**Streptomyces coelicolor SCO7319 (Oxidoreductase)**

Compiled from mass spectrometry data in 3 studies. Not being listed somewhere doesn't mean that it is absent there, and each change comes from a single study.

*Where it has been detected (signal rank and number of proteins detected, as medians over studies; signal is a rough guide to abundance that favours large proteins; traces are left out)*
- cultured cells [rank 560 of 2100 (3 studies, 520 to 920)]

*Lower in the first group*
- strain 2H1A vs wild type [Streptomyces coelicolor colonies grown on SFM agar]: 2.8x (n=3)
- strain 2H1I vs wild type [Streptomyces coelicolor colonies grown on SFM agar]: quantified only in Wild type (n=3)
- strain 8H1B vs wild type [Streptomyces coelicolor colonies grown on SFM agar]: quantified only in Wild type (n=3)
- strain 9H1A vs wild type [Streptomyces coelicolor colonies grown on SFM agar]: quantified only in Wild type (n=3)
- strain 9H1B vs wild type [Streptomyces coelicolor colonies grown on SFM agar]: quantified only in Wild type (n=3)